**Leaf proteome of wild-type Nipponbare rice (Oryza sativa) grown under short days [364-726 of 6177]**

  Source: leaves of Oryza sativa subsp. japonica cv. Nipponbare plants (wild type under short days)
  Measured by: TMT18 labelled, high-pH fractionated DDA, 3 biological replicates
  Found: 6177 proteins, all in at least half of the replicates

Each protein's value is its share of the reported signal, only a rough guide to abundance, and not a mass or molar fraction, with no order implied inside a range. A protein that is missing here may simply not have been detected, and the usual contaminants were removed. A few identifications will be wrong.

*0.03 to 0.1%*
gene name,description
a3,Plasma membrane ATPase
ADH1,Alcohol dehydrogenase 1
AGPS1,"Glucose-1-phosphate adenylyltransferase small subunit 1, chloroplastic/amyloplastic"
CIN1,"Beta-fructofuranosidase, insoluble isoenzyme 1"
CRSH2,"GTP diphosphokinase CRSH2, chloroplastic"
FRK2,Fructokinase-2
GDH1,"Glutamate dehydrogenase 1, mitochondrial"
GDH2,"Glutamate dehydrogenase 2, mitochondrial"
GSH1-1,"Glutamate--cysteine ligase A, chloroplastic"
GST,Glutathione S-transferase
LOC_Os03g02260,70 kDa heat shock protein
LOC_Os03g15050,phosphoenolpyruvate carboxykinase (ATP)
LOC_Os03g18180,Os03g0292800 protein
LOC_Os03g21560,Os03g0333400 protein
LOC_Os03g21950,fumarate hydratase
LOC_Os03g27260,40S ribosomal protein S6
LOC_Os03g29950,Glucose-6-phosphate 1-dehydrogenase
LOC_Os03g34040,Os03g0452300 protein
LOC_Os03g50540,"NADH-ubiquinone oxidoreductase 75 kDa subunit, mitochondrial, putative, expressed"
LOC_Os03g61990,Os03g0836200 protein
LOC_Os03g62370,Os03g0840200 protein
LOC_Os03g63410,Elongation factor Tu
LOC_Os10g05069,Alpha-mannosidase
LOC_Os10g22380,glutamate--tRNA ligase
LOC_Os10g36000,Os10g0503800 protein
LOC_Os11g01510,E1 ubiquitin-activating enzyme
LOC_Os11g29190,"40S ribosomal protein S5, putative, expressed"
LOC_Os12g13320,argininosuccinate synthase
LOC_Os12g21798,40S ribosomal protein S3a
LTP2-A,Non-specific lipid-transfer protein 2A
LTP2-B,Non-specific lipid-transfer protein 2B
LYSA,"Probable diaminopimelate decarboxylase, chloroplastic"
ndhH,"NAD(P)H-quinone oxidoreductase subunit H, chloroplastic"
Os01g0120800,Eukaryotic translation initiation factor 3 subunit A
Os01g0191500,Os01g0191500 protein
Os01g0326000,Peroxidase
Os01g0611000,Os01g0611000 protein
Os01g0711400,glycine dehydrogenase (aminomethyl-transferring)
Os01g0760600,"Aspartate aminotransferase, cytoplasmic"
Os02g0171100,Glyceraldehyde-3-phosphate dehydrogenase
Os02g0175400,V-type proton ATPase catalytic subunit A
Os02g0220600,Elongation factor 1-gamma 1
Os02g0234500,Os02g0234500 protein
Os02g0523500,Ribonuclease
Os02g0686400,aspartate--tRNA ligase
Os02g0815500,Alcohol dehydrogenase class-3
Os03g0139100,Os03g0139100 protein
Os03g0315800,Os03g0315800 protein
Os03g0586800,Lysine--tRNA ligase
Os03g0655700,3-isopropylmalate dehydrogenase
Os03g0700700,Probable linoleate 9S-lipoxygenase 4
Os03g0758100,"Alpha-1,4 glucan phosphorylase"
Os04g0338000,Probable aldo-keto reductase 2
Os04g0386600,Os04g0386600 protein
Os04g0394200,dihydrolipoyllysine-residue succinyltransferase
Os04g0398300,Os04g0398300 protein
Os04g0402100,Calnexin
Os04g0480100,Os04g0480100 protein
Os04g0535600,Os04g0535600 protein
Os05g0104650,phosphoribosylformylglycinamidine synthase
Os05g0150800,methenyltetrahydrofolate cyclohydrolase
Os05g0186300,Malic enzyme
Os05g0239150,Zinc finger BED domain-containing protein RICESLEEPER 1
Os05g0350600,Os05g0350600 protein
Os05g0490800,Proteasome subunit alpha type
Os05g0540300,Os05g0540300 protein
Os05g0549100,Os05g0549100 protein
Os05g0573200,Isocitrate dehydrogenase
Os05g0583100,Os05g0583100 protein
Os06g0210500,Os06g0210500 protein
Os06g0508700,Probable methionine--tRNA ligase
Os06g0538000,T-complex protein 1 subunit gamma
Os06g0571400,Elongation factor 1-gamma 3
Os06g0699900,26S proteasome non-ATPase regulatory subunit 2 homolog
Os07g0147900,"Ferredoxin--NADP reductase, embryo isozyme, chloroplastic"
Os07g0571900,Pre-mRNA-splicing factor 18
Os07g0597000,Eukaryotic translation initiation factor 5A
Os07g0622100,40S ribosomal protein S6
Os08g0242700,"ACT domain-containing protein DS12, chloroplastic"
Os08g0359000,Os08g0359000 protein
Os08g0398700,Aminopeptidase M1-B
Os08g0484500,Phospho-2-dehydro-3-deoxyheptonate aldolase
Os08g0487800,Os08g0487800 protein
Os08g0538000,glycine--tRNA ligase
Os08g0550100,Os08g0550100 protein
Os09g0247700,Auxin transport protein BIG
Os09g0249700,Os09g0249700 protein
Os09g0326800,26S proteasome non-ATPase regulatory subunit 2 homolog
Os09g0446800,formate--tetrahydrofolate ligase
Os09g0509200,"Pyruvate dehydrogenase E1 component subunit beta-2, mitochondrial"
Os10g0138100,Probable aldehyde oxidase 1
Os11g0455800,Serine hydroxymethyltransferase
Os12g0170700,Os12g0170700 protein
OsICDH,Isocitrate dehydrogenase
OsIDHa,NAD-dependent isocitrate dehydrogenase a
OsRPL14,Os02g0622300 protein
P0047B08.9,Malate dehydrogenase
PDIL2-1,Protein disulfide isomerase-like 2-1
prx29,Peroxidase
prx99,Peroxidase
psaA,Photosystem I P700 chlorophyll a apoprotein A1
psaB,Photosystem I P700 chlorophyll a apoprotein A2
RAF1,"Rubisco accumulation factor 1, chloroplastic"
RAN2,GTP-binding nuclear protein Ran-2
RPS10-1,Small ribosomal subunit protein eS10z
RPS16A,Small ribosomal subunit protein uS9
rps2,Small ribosomal subunit protein uS2c
SAM1,S-adenosylmethionine synthase 1
SPP1,Probable sucrose-phosphatase 1
SUS1,Sucrose synthase 1
V-ATPase,Vacuolar proton pump subunit B

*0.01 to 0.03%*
gene,name
60SP0,Large ribosomal subunit protein uL10
a1,Plasma membrane ATPase
ACLB-1,ATP-citrate synthase beta chain protein 1
ADI1,"Ferredoxin-1, chloroplastic"
AGD2,"Probable LL-diaminopimelate aminotransferase, chloroplastic"
AIP2,DEAD-box ATP-dependent RNA helicase 15
ALDH1a,Cytosolic aldehyde dehydrogenase
AOC,"Allene oxide cyclase, chloroplastic"
APY3,Probable apyrase 3
AT9,Acyl transferase 9
BGLU27,Beta-glucosidase 27
BGLU7,Beta-glucosidase 7
bip108,"60S ribosomal protein L22-2, putative, expressed"
CGTb,Glycosyltransferase
CHLP,"Geranylgeranyl diphosphate reductase, chloroplastic"
CLPB3,"Chaperone protein ClpB3, mitochondrial"
DHAR1,"Probable glutathione S-transferase DHAR1, cytosolic"
EIF4A3B,Eukaryotic initiation factor 4A-III homolog B
FRK1,Fructokinase-1
GATB,"Glutamyl-tRNA(Gln) amidotransferase subunit B, chloroplastic/mitochondrial"
GEP,"Probable glutamyl endopeptidase, chloroplastic"
GRC2,"Glutathione reductase, cytosolic"
GSA,"Glutamate-1-semialdehyde 2,1-aminomutase, chloroplastic"
GSTF2,Probable glutathione S-transferase GSTF2
GTPBP,Os03g0819900 protein
GWD3,"Phosphoglucan, water dikinase, chloroplastic"
HEMC,"Porphobilinogen deaminase, chloroplastic"
KOB1,Probable voltage-gated potassium channel subunit beta
LOC_Os03g01910,Nascent polypeptide-associated complex subunit beta
LOC_Os03g08440,40S ribosomal protein SA
LOC_Os03g10190,serine--tRNA ligase
LOC_Os03g12020,"50S ribosomal protein L15, chloroplast, putative, expressed"
LOC_Os03g14450,phosphopyruvate hydratase
LOC_Os03g14530,"40S ribosomal protein S20, putative, expressed"
LOC_Os03g15870,"50S ribosomal protein L4, chloroplast, putative, expressed"
LOC_Os03g17070,"ATP synthase B chain, chloroplast, putative, expressed"
LOC_Os03g18570,40S ribosomal protein S7
LOC_Os03g19930,Adenylosuccinate lyase
LOC_Os03g24020,"50S ribosomal protein L6, putative, expressed"
LOC_Os03g24380,Glutathione peroxidase
LOC_Os03g40010,Expressed protein
LOC_Os03g47610,Os03g0679700 protein
LOC_Os03g51080,Glutamate decarboxylase
LOC_Os03g54890,"60S ribosomal protein L13a-2, putative, expressed"
LOC_Os03g55150,Eukaryotic translation initiation factor 5A
LOC_Os03g57340,"DnaJ protein, putative, expressed"
LOC_Os03g59310,"40S ribosomal protein S2, putative, expressed"
LOC_Os03g59590,Mitochondrial Rho GTPase
LOC_Os03g61670,Calreticulin
LOC_Os03g63430,Os03g0851300 protein
LOC_Os10g07200,"Hsp20/alpha crystallin family protein, expressed"
LOC_Os10g08930,"40S ribosomal protein S20, putative, expressed"
LOC_Os10g22520,"Cellulase containing protein, expressed"
LOC_Os10g38700,glutathione transferase
LOC_Os11g21990,Expressed protein
LOC_Os11g24450,"Mitochondrial carrier protein, expressed"
LOC_Os12g01449,Expressed protein
LOC_Os12g02340,Non-specific lipid-transfer protein
LOC_Os12g10784,3-deoxy-8-phosphooctulonate synthase
LOC_Os12g12580,"NADP-dependent oxidoreductase P2, putative, expressed"
LOC_Os12g16220,"Isoflavone reductase, putative, expressed"
LOC_Os12g22030,Serine hydroxymethyltransferase
LOC_Os12g25710,proline--tRNA ligase
LOC_Os12g32986,"Hsp90 protein, expressed"
LOC_Os12g36194,Nucleoside diphosphate kinase
LOC_Os12g41400,protein-synthesizing GTPase
ME6,"NADP-dependent malic enzyme, chloroplastic"
METK3,S-adenosylmethionine synthase 3
OJ1294_F06.26-1,Os01g0958100 protein
OPR7,12-oxophytodienoate reductase 7
orf25,ATP synthase protein MI25
Os01g0106300,Os01g0106300 protein
Os01g0180300,Os01g0180300 protein
Os01g0260700,Os01g0260700 protein
Os01g0348700,Os01g0348700 protein
Os01g0681900,"Glutamate synthase 1 [NADH], chloroplastic"
Os01g0882500,Os01g0882500 protein
Os01g0888500,phosphoribosylformylglycinamidine synthase
Os01g0952600,beta-galactosidase
Os01g0962600,Os01g0962600 protein
Os02g0123500,Os02g0123500 protein
Os02g0146700,26S proteasome non-ATPase regulatory subunit 2 homolog
Os02g0197600,"Chlorophyll a-b binding protein, chloroplastic"
Os02g0285800,Os02g0285800 protein
Os02g0503400,Os02g0503400 protein
Os02g0554100,Os02g0554100 protein
Os02g0588500,glycerophosphodiester phosphodiesterase
Os02g0608900,Os02g0608900 protein
Os02g0623500,Lysine--tRNA ligase
Os02g0638300,Os02g0638300 protein
Os02g0652600,Os02g0652600 protein
Os02g0653800,Os02g0653800 protein
Os02g0710900,Os02g0710900 protein
Os02g0717400,Clustered mitochondria protein homolog
Os02g0750100,Os02g0750100 protein
Os02g0762100,4-hydroxy-4-methyl-2-oxoglutarate aldolase
Os02g0778200,isoleucine--tRNA ligase
Os02g0785800,Os02g0785800 protein
Os02g0792800,Os02g0792800 protein
Os02g0817700,3-ketoacyl-CoA thiolase-like protein
Os02g0834700,Os02g0834700 protein
Os03g0122200,Os03g0122200 protein
Os03g0305000,4-coumarate--CoA ligase
Os03g0610650,Serpin-ZXA
Os03g0651800,Putative germin-like protein 3-2
Os03g0737000,Os03g0737000 protein
Os03g0827700,"DEAD-box ATP-dependent RNA helicase 3, chloroplastic"
Os04g0227500,Os04g0227500 protein
Os04g0404800,Acetyl-coenzyme A synthetase
Os04g0430700,Os04g0430700 protein
Os04g0444600,Os04g0444600 protein
Os04g0499300,Eukaryotic translation initiation factor isoform 4G-1
Os04g0564600,HMG protein
Os04g0598200,Os04g0598200 protein
Os04g0613600,Os04g0613600 protein
Os04g0644600,Os04g0644600 protein
Os04g0645100,Os04g0645100 protein
Os04g0679100,Clathrin light chain 1
Os05g0110300,Os05g0110300 protein
Os05g0116000,Os05g0116000 protein
Os05g0125500,"Isovaleryl-CoA dehydrogenase, mitochondrial"
Os05g0147500,Os05g0147500 protein
Os05g0150300,Os05g0150300 protein
Os05g0151400,Os05g0151400 protein
Os05g0155100,Os05g0155100 protein
Os05g0163000,arginine--tRNA ligase
Os05g0208000,Os05g0208000 protein
Os05g0368300,40S ribosomal protein S4
Os05g0387200,Os05g0387200 protein
Os05g0395000,Os05g0395000 protein
Os05g0415700,Beta-hexosaminidase
Os05g0435800,Os05g0435800 protein
Os05g0456300,Os05g0456300 protein
Os05g0480000,Os05g0480000 protein
Os05g0556100,Os05g0556100 protein
Os05g0565000,60S ribosomal protein L18a
Os05g0566500,Eukaryotic translation initiation factor 3 subunit D
Os05g0574400,Malate dehydrogenase
Os05g0582800,Carboxypeptidase
Os06g0103500,Acyl-coenzyme A oxidase
Os06g0103600,glycine--tRNA ligase
Os06g0119600,Os06g0119600 protein
Os06g0143900,Coatomer subunit beta'-1
Os06g0167000,Os06g0167000 protein
Os06g0286351,Os06g0286351 protein
Os06g0300800,Os06g0300800 protein
Os06g0305200,Os06g0305200 protein
Os06g0632200,Os06g0632200 protein
Os06g0644200,H(+)-exporting diphosphatase
Os06g0704700,Os06g0704700 protein
Os07g0112800,Eukaryotic translation initiation factor 5A
Os07g0142900,Os07g0142900 protein
Os07g0143000,Os07g0143000 protein
Os07g0150100,Os07g0150100 protein
Os07g0165000,proline--tRNA ligase
Os07g0176900,ribose-5-phosphate isomerase
Os07g0188800,methylmalonate-semialdehyde dehydrogenase (CoA acylating)
Os07g0204900,Zeta-carotene desaturase
Os07g0208000,"30S ribosomal protein S8, chloroplastic"
Os07g0239400,Os07g0239400 protein
Os07g0406300,Glucose-6-phosphate 1-dehydrogenase
Os07g0496000,Os07g0496000 protein
Os07g0496200,Malic enzyme
Os07g0510500,Os07g0510500 protein
Os07g0575100,Os07g0575100 protein
Os07g0616600,40S ribosomal protein SA
Os07g0645400,"NADH dehydrogenase [ubiquinone] flavoprotein 1, mitochondrial"
Os07g0657900,Thioredoxin reductase NTRC
Os07g0663700,Os07g0663700 protein
Os07g0669100,Xylose isomerase
Os07g0694000,Phosphoinositide phospholipase C
Os08g0109200,Os08g0109200 protein
Os08g0117200,Small ribosomal subunit protein uS15z
Os08g0117300,Small ribosomal subunit protein uS15y
Os08g0139700,Os08g0139700 protein
Os08g0276100,Os08g0276100 protein
Os08g0342400,Os08g0342400 protein
Os08g0347500,Os08g0347500 protein
Os08g0436800,Os08g0436800 protein
Os08g0519400,Os08g0519400 protein
Os08g0530200,Os08g0530200 protein
Os08g0536000,"Pyruvate dehydrogenase E1 component subunit beta-1, mitochondrial"
Os08g0553800,Os08g0553800 protein
Os08g0558200,Os08g0558200 protein
Os09g0258600,Os09g0258600 protein
Os09g0277800,"Enoyl-[acyl-carrier-protein] reductase [NADH] 2, chloroplastic"
Os09g0279500,Os09g0279500 protein
Os09g0362500,Aminopeptidase M1-C
Os09g0440300,aldehyde dehydrogenase (NAD(+))
Os09g0459800,Os09g0459800 protein
Os09g0465600,Glucose-6-phosphate isomerase
Os09g0467200,glutathione transferase
Os09g0474300,Os09g0474300 protein
Os09g0532700,Os09g0532700 protein
Os09g0535900,Os09g0535900 protein
Os09g0539100,Os09g0539100 protein
Os09g0565200,Os09g0565200 protein
Os09g0567366,Os09g0567366 protein
Os11g0105750,Os11g0105750 protein
Os11g0546000,Os11g0546000 protein
Os12g0520200,Phenylalanine ammonia-lyase
Os12g0615400,"2-methyl-6-phytyl-1,4-hydroquinone methyltransferase 2, chloroplastic"
Os12g0632700,"Malate dehydrogenase, glyoxysomal"
Os21D7,21D7
OsHSL1,Os06g0176700 protein
OSJNBa0029H02.25,OSJNBa0029H02.25 protein
OSJNBa0049B20.19,Isocitrate dehydrogenase
OsRPT6,26S proteasome regulatory particle triple-A ATPase subunit6
P0044F08.16,Os01g0125800 protein
P0458E05.23-1,Os01g0966000 protein
P0648C09.9,Os01g0874700 protein
P0678F11.35-1,Os01g0920400 protein
P0686E09.27-1,Acetyltransferase 1-like
P5CS1,Delta-1-pyrroline-5-carboxylate synthase 1
PETE,"Plastocyanin, chloroplastic"
PEX11-1,Peroxisomal membrane protein 11-1
PLD2,Phospholipase D alpha 2
POX22.3,Peroxidase 22.3
PPDK2,"Pyruvate, phosphate dikinase 2"
PPOX1,"Protoporphyrinogen oxidase, chloroplastic"
prx122,Peroxidase
PURA2,"Adenylosuccinate synthetase 2, chloroplastic"
R40C1,Ricin B-like lectin R40C1
RACK1A,Small ribosomal subunit protein RACK1z
RAN1,GTP-binding nuclear protein Ran-1
RIC2,Ras-related protein RIC2
RPL11,Large ribosomal subunit protein uL5
RPL18,Large ribosomal subunit protein uL18c
RPL18A,Large ribosomal subunit protein eL20
RPL27,Large ribosomal subunit protein bL27c
RPL30,Large ribosomal subunit protein eL30
RPL5,Large ribosomal subunit protein uL5c
RPN7,26S proteasome non-ATPase regulatory subunit 6
RPS7,Small ribosomal subunit protein eS7
rps8,Small ribosomal subunit protein uS8c
SAM2,S-adenosylmethionine synthase 2
SBE1,"1,4-alpha-glucan-branching enzyme, chloroplastic/amyloplastic"
SDH1,"Succinate dehydrogenase [ubiquinone] flavoprotein subunit, mitochondrial"
SPP,"Stromal processing peptidase, chloroplastic"
SSII-2,"Soluble starch synthase 2-2, chloroplastic/amyloplastic"
SSIII-1,Os04g0624600 protein
SUS5,Sucrose synthase 5
SUS7,Sucrose synthase 7
TubA,Tubulin alpha chain
UAM3,UDP-arabinopyranose mutase 3
UGD3,UDP-glucose 6-dehydrogenase 3
UGD5,UDP-glucose 6-dehydrogenase 5
VDAC1,Mitochondrial outer membrane protein porin 1
VDAC5,Mitochondrial outer membrane protein porin 5
VLN2,Villin-2
VLN5,Villin-5
YCHF1,Obg-like ATPase 1